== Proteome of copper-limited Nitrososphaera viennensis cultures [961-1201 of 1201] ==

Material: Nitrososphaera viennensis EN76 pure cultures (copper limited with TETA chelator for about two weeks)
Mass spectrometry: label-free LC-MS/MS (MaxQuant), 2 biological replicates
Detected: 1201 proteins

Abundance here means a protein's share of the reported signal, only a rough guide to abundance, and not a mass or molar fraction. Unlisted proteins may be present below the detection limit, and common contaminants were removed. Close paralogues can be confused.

Symbol	Protein	Abundance (ppm)	Found in
appF	Peptide/opine/nickel ABC uptake transporter, ATP-binding protein	35	2/2
queC2	Putative 7-cyano-7-deazaguanine synthase	35	2/2
NVIE_002630	Pentapeptide repeat protein	35	2/2
NVIE_001570	Putative membrane associated signal transduction histidine kinase, with extracellular ligand binding and ATP binding domain	35	2/2
NVIE_028510	Uncharacterized protein	35	2/2
NVIE_015440	Modification methylase	35	2/2
NVIE_000430	Putative thiamine biosynthesis protein	35	2/2
NVIE_006080	DUF2203 domain-containing protein	35	2/2
NVIE_026370	polynucleotide 5'-hydroxyl-kinase	34	2/2
nth	Endonuclease III	34	2/2
metG	Methionine--tRNA ligase	34	2/2
NVIE_022610	DEAD-box ATP-dependent RNA helicase	34	2/2
NVIE_004540	Uncharacterized protein	34	2/2
NVIE_011700	Putative digeranylgeranylglycerophospholipid reductase	34	2/2
dbh2	DNA polymerase IV	33	2/2
cdc48-2	AAA family ATPase, CDC48 subfamily protein	33	2/2
oppD	Peptide/opine/nickel ABC uptake transporter, putative ATP-binding protein	33	2/2
cofC	2-phospho-L-lactate guanylyltransferase	33	2/2
NVIE_014100	Transcriptional regulator, PadR family	33	2/2
NVIE_018570	Uncharacterized protein	33	2/2
NVIE_004700	Uncharacterized protein	33	2/2
NVIE_010510	Spermatogenesis-associated protein 20-like TRX domain-containing protein	32	2/2
NVIE_030040	Putative signal transduction response regulator, receiver domain	32	2/2
NVIE_004240	Pyridoxamine 5-phosphate oxidase-related FMN-binding protein	32	2/2
NVIE_028410	Uncharacterized protein	32	2/2
NVIE_001930	Putative sensor protein	32	2/2
NVIE_022130	Uncharacterized protein	32	2/2
hflX	GTPase HflX	32	2/2
NVIE_011000	Uncharacterized protein	32	2/2
NVIE_010760	Thioredoxin domain-containing protein	32	2/2
NVIE_021500	HTH arsR-type domain-containing protein	31	2/2
NVIE_008510	HTH cro/C1-type domain-containing protein	31	2/2
NVIE_020830	Putative enzyme	31	2/2
NVIE_023170	Uncharacterized protein	30	2/2
NVIE_006360	Nitroreductase-like protein	30	2/2
NVIE_021140	Putative molybdopterin binding protein	30	2/2
NVIE_024530	Phosphate-binding protein	30	2/2
phoU2	Phosphate-specific transport system accessory protein PhoU	29	2/2
NVIE_008320	GTPase	29	2/2
NVIE_013960	Putative UPF0142 protein	29	2/2
NVIE_016070	Polymerase beta nucleotidyltransferase domain-containing protein	29	2/2
NVIE_2199	Antitoxin	28	2/2
xpf	Putative DNA repair nuclease XPF	28	2/2
NVIE_020950	Uncharacterized protein	28	2/2
NVIE_004260	dUTPase superfamily protein	28	2/2
amoC6	Ammonia monooxygenase, subunit C	28	2/2
NVIE_0897	Putative creatinine amidohydrolase	27	2/2
NVIE_018580	Putative PpiC-type peptidyl-prolyl cis-trans isomerase	27	2/2
NVIE_007770	Putative iron (Metal) dependent repressor, DtxR family	27	2/2
NVIE_027880	Water stress and hypersensitive response domain-containing protein	27	2/2
yisY	Alpha/beta hydrolase fold protein	27	2/2
NVIE_021380	Uncharacterized protein	27	2/2
NVIE_018370	Uncharacterized protein	27	2/2
NVIE_000070	DUF6438 domain-containing protein	27	2/2
NVIE_029810	Stomatin-like protein, putative protease	27	2/2
NVIE_015830	5-carboxymethyl-2-hydroxymuconate Delta-isomerase	27	2/2
xpd	Putative DNA repair helicase XPD	26	2/2
NVIE_012330	Putative methionine--tRNA ligase	26	2/2
rpl23p	50S ribosomal protein L23	26	2/2
NVIE_019170	Uncharacterized protein	26	2/2
NVIE_027920	Putative metal dependent phosphohydrolase	26	2/2
birA	Biotin-[acetyl-CoA-carboxylase] ligase	26	2/2
rfcL	Replication factor C large subunit	26	2/2
NVIE_026640	Uncharacterized protein	26	2/2
NVIE_018080	Uncharacterized protein	26	2/2
cbiHC	Precorrin-3B methylase	26	2/2
NVIE_021260	Putative transcriptional modulator of MazE/toxin, MazF	26	2/2
NVIE_011400	Putative signal transduction protein with CBS domains	25	2/2
NVIE_013120	Late embryogenesis abundant protein LEA-2 subgroup domain-containing protein	25	2/2
NVIE_029000	Modification methylase	25	2/2
NVIE_030080	NAD(P)/FAD-dependent oxidoreductase	25	2/2
gds2	Geranylgeranyl pyrophosphate synthase	25	2/2
csl4	Exosome complex component Csl4	25	2/2
NVIE_004450	Uncharacterized protein	25	2/2
NVIE_016780	Uncharacterized protein	25	2/2
priA	DNA primase small subunit PriS	25	2/2
ribE	Riboflavin synthase alpha chain	25	2/2
NVIE_006680	Uncharacterized protein	25	2/2
phoU3	Phosphate-specific transport system accessory protein PhoU	25	2/2
NVIE_021340	Putative membrane associated signal transduction histidine kinase, with HAMP linker, ATP binding domain	24	2/2
NVIE_003790	Uncharacterized protein	24	2/2
NVIE_001140	HEAT repeat domain-containing protein	24	2/2
NVIE_029840	Phosphohistidine phosphatase SixA	24	2/2
NVIE_021230	Putative O-methyltransferase	23	2/2
NVIE_014430	Methyltransferase type 12	23	2/2
NVIE_011220	Uncharacterized protein	23	2/2
ribB	3,4-dihydroxy-2-butanone 4-phosphate synthase	23	2/2
NVIE_007990	Uncharacterized protein	23	2/2
NVIE_010200	Putative Sua5/YciO/YrdC/YwlC family protein	23	2/2
NVIE_004370	Putative cobalamin (Vitamin B12) biosynthesis CbiX protein (Modular protein)	23	2/2
NVIE_028050	ABC uptake transporter, substrate-binding protein	23	2/2
hjc	Putative Holliday junction resolvase	23	2/2
NVIE_015340	Uncharacterized protein	23	2/2
NVIE_013310	Uncharacterized protein	22	2/2
pth	Peptidyl-tRNA hydrolase	22	2/2
NVIE_027020	ArnR1-like winged helix-turn-helix domain-containing protein	22	2/2
NVIE_004470	Putative glyoxalase/bleomycin resistance protein/dioxygenase	22	2/2
NVIE_1297	Uncharacterized protein	22	2/2
NVIE_017570	Uncharacterized protein	21	2/2
NVIE_016300	GCN5-related N-acetyltransferase	21	2/2
NVIE_014800	Putative GAF sensor protein	21	2/2
bioF	8-amino-7-oxononanoate synthase	21	2/2
NVIE_001320	Phasin domain-containing protein	21	2/2
NVIE_005260	Putative transcriptional regulator, AsnC family	21	2/2
NVIE_026390	6-pyruvoyl tetrahydropterin synthase	21	2/2
NVIE_022410	Rieske (2Fe-2S) domain-containing protein	21	2/2
NVIE_016010	GCN5-related N-acetyltransferase	21	2/2
NVIE_013070	Uncharacterized protein	21	2/2
NVIE_008450	Cyclophilin TM1367-like domain-containing protein	20	2/2
NVIE_001270	Putative DEAD-box superfamily II helicase	20	2/2
NVIE_010570	Transcription regulator PadR N-terminal domain-containing protein	20	2/2
NVIE_002260	Uncharacterized protein	20	2/2
NVIE_017230	Uncharacterized protein	20	2/2
NVIE_025880	Putative 5 10-methylenetetrahydrofolate reductase-like protein	20	2/2
NVIE_000990	Uncharacterized protein	20	2/2
rnz	Ribonuclease Z	19	2/2
NVIE_011750	Glucose/ribitol dehydrogenase family protein	19	2/2
NVIE_025720	Putative AAA+ family ATPase	19	2/2
NVIE_011160	Uncharacterized protein	19	1/2
NVIE_007240	Amino acid ABC transporter substrate binding protein	19	2/2
NVIE_029440	Uncharacterized protein	19	2/2
NVIE_017740	Antibiotic biosynthesis monooxygenase	19	2/2
NVIE_013090	Uncharacterized protein	19	2/2
NVIE_017270	PfkB family carbohydrate kinase	19	2/2
NVIE_006100	Putative glycogen debranching enzyme	19	2/2
NVIE_021060	Putative UDP-glucuronosyltransferase	19	2/2
NVIE_025530	NodB homology domain-containing protein	18	2/2
NVIE_015480	Glyoxalase/Bleomycin resistance-like N-terminal domain-containing protein	18	2/2
NVIE_013690	Uncharacterized protein	18	2/2
NVIE_000570	CARDB domain-containing protein	18	2/2
hel308	ATP-dependent DNA helicase Hel308	18	2/2
NVIE_006270	HEPN domain-containing protein	18	2/2
NVIE_016120	Putative pseudouridylate synthase-like protein	18	2/2
NVIE_021740	Uncharacterized protein	18	2/2
NVIE_003360	Geranylgeranyl reductase family protein	18	2/2
NVIE_019000	Uncharacterized protein	17	2/2
NVIE_013610	Putative enolase	17	2/2
NVIE_018410	Putative GCN5-related N-acetyltransferase	17	2/2
NVIE_002000	Roadblock/LAMTOR2 domain-containing protein	17	2/2
NVIE_015220	Putative SAM-dependent methyltransferase	17	2/2
NVIE_0702	Uncharacterized protein	17	2/2
NVIE_008660	Putative phosphoesterase	16	2/2
rpl44e	50S ribosomal protein L44e	16	2/2
NVIE_029580	Blue (Type 1) copper domain-containing protein	16	2/2
NVIE_021310	Putative membrane associated signal transduction histidine kinase, with phosphoacceptor and ATP binding domain	16	2/2
NVIE_026350	Putative membrane associated signal transduction histidine kinase, with PAS fold, HAMP linker, phosphoacceptor, ATP binding domain	16	2/2
NVIE_001280	Uncharacterized protein	16	2/2
NVIE_006550	Uncharacterized protein	15	2/2
NVIE_005630	Uncharacterized protein	15	2/2
NVIE_028420	Putative metal dependent phosphohydrolase	15	2/2
NVIE_001420	Probable ribosome biogenesis protein NVIE_001420	15	2/2
NVIE_013570	Putative nucleoside-triphosphatase	15	2/2
NVIE_026500	C2H2-type domain-containing protein	15	2/2
NVIE_002020	Putative hemerythrin HHE cation binding domain protein	15	2/2
cobM	Precorrin-4 C11-methyltransferase	15	2/2
NVIE_017840	Xylose isomerase domain-containing protein, TIM barrel	15	2/2
NVIE_015460	tRNA (guanine(46)-N(7))-methyltransferase	15	2/2
NVIE_004900	Uncharacterized protein	15	2/2
nadC	Nicotinate-nucleotide pyrophosphorylase [carboxylating]	15	2/2
NVIE_000660	Uncharacterized protein	14	2/2
NVIE_017560	Putative ribosomal-protein-alanine acetyltransferase	14	2/2
NVIE_022020	Inositol-1-monophosphatase	14	2/2
NVIE_020190	Rieske 2Fe-2S iron-sulfur domain protein	14	2/2
NVIE_015200	Uncharacterized protein	14	2/2
NVIE_019860	DUF3574 domain-containing protein	14	2/2
sdr-2	Glucose/ribitol dehydrogenase family protein	14	2/2
NVIE_020940	Putative DNA methylase domain protein	14	1/2
NVIE_1383	GRAM domain-containing protein	14	2/2
NVIE_025930	Putative 4a-hydroxytetrahydrobiopterin dehydratase	14	2/2
NVIE_025590	Uncharacterized protein	13	2/2
NVIE_022340	Putative pirin family protein	13	2/2
NVIE_012340	PAC2 family protein	13	2/2
NVIE_000920	Putative transcriptional regulator TrmB	13	2/2
NVIE_029210	Zinc finger C2H2 domain-containing protein	13	2/2
NVIE_022660	Uncharacterized protein	13	2/2
NVIE_021290	Putative PilT protein domain-containing protein	13	2/2
NVIE_025560	Phosphoglycolate phosphatase	12	2/2
NVIE_002800	Uncharacterized protein	12	2/2
drrA	ABC efflux transporter, ATP-binding protein, Drug Exporter-1 (DrugE1) Family	12	2/2
NVIE_004820	Uncharacterized protein	12	2/2
NVIE_022480	Methyltransferase type 11	12	2/2
hemA	Glutamyl-tRNA reductase	12	2/2
NVIE_003670	Small GTP-binding protein	12	2/2
NVIE_007800	Putative secreted metalloprotease	12	2/2
NVIE_009110	Uncharacterized protein	12	2/2
NVIE_002960	Putative Mov34/MPN/PAD-1 family protein	12	2/2
mcm	Minichromosome maintenance complex protein	12	2/2
cofE-1	F420-0:gamma-L-glutamate ligase	11	2/2
pstS2	ABC phosphate uptake transporter, substrate-binding protein	11	2/2
NVIE_022690	Uncharacterized protein	11	2/2
NVIE_020030	Uncharacterized protein	11	2/2
NVIE_001960	Acetyltransferase, GNAT family	11	1/2
NVIE_006430	Uncharacterized protein	11	2/2
NVIE_022720	Guanylate cyclase domain-containing protein	10	2/2
NVIE_003970	SnoaL-like domain-containing protein	10	2/2
NVIE_011390	Adenylate cyclase	9.8	2/2
NVIE_024490	DNA alkylation repair enzyme	9.7	2/2
NVIE_020990	Putative nickel-responsive regulator 1	9.7	2/2
NVIE_004520	Putative glycosyltransferase	9.5	2/2
NVIE_012170	Putative HTH-type transcriptional regulator	9.3	2/2
NVIE_004800	GCN5-related N-acetyltransferase	9.2	2/2
NVIE_026330	Guanylate cyclase domain-containing protein	9.2	2/2
queC1	7-cyano-7-deazaguanine synthase	9.1	2/2
yjiB	Putative cytochrome P450 YjiB	9	2/2
NVIE_005600	Putative quinoprotein glucose/ sorbosone dehydrogenase	8.9	2/2
NVIE_029570	Uncharacterized protein	8.8	1/2
NVIE_016850	Putative FAD dependent oxidoreductase	8.7	2/2
NVIE_020400	Uracil-DNA glycosylase	8.4	2/2
NVIE_013100	Transcriptional regulator, HxlR family	8.3	2/2
NVIE_022740	Putative transcriptional regulator, ArsR family	8.1	2/2
NVIE_009150	Putative Type II restriction-modification system methylase subunit, N6 adenine-specific DNA methyltransferase	8	2/2
NVIE_012450	Rieske 2Fe-2S iron-sulfur domain-containing protein	7.9	1/2
NVIE_017060	Uncharacterized protein	7.3	2/2
NVIE_001400	Uncharacterized protein	7.3	2/2
NVIE_020820	Putative Ppx/GppA phosphatase	7.1	2/2
mscS	Putative mechanosensitive ion channel MscS	7.1	2/2
NVIE_017540	Uncharacterized protein	7	2/2
NVIE_009760	DUF192 domain-containing protein	7	1/2
NVIE_010560	ArnR1-like winged helix-turn-helix domain-containing protein	6.8	2/2
NVIE_016890	Uncharacterized protein	6.7	1/2
NVIE_009120	Uncharacterized protein	6.7	2/2
NVIE_002880	Putative restriction endonuclease/methyltransferase	6.5	2/2
NVIE_022460	Exo-alpha-sialidase	6.5	2/2
NVIE_029200	Putative rhomboid family protein	6.4	1/2
NVIE_023800	Uncharacterized protein	6.2	1/2
NVIE_029330	Uncharacterized protein	5.7	2/2
NVIE_025820	NTP pyrophosphohydrolase	5.6	2/2
NVIE_0889	Putative 5-formyltetrahydrofolate cyclo-ligase	5.5	2/2
NVIE_010350	Transcriptional regulator, AsnC family	5.5	2/2
NVIE_001910	Zinc-binding CMP/dCMP deaminase	5.4	2/2
NVIE_016880	Uncharacterized protein	5.4	2/2
NVIE_009310	Uncharacterized protein	5	1/2
NVIE_005580	Putative CheY-like signal transduction response regulator, receiver domain	4.9	2/2
NVIE_017640	Uncharacterized protein	4.3	1/2
NVIE_015100	DEAD/DEAH box helicase domain-containing protein	3.7	2/2
pstB	Phosphate import ATP-binding protein PstB	3.5	2/2
NVIE_026020	HTH tetR-type domain-containing protein	3.2	1/2
NVIE_001780	Putative Patatin-like phospholipase	3	2/2
glmS1	Glucosamine-fructose-6-phosphate aminotransferase	2.9	1/2
trm	N(2),N(2)-dimethylguanosine tRNA methyltransferase	2.7	2/2
NVIE_013020	2-(3-amino-3-carboxypropyl)histidine synthase	2.4	1/2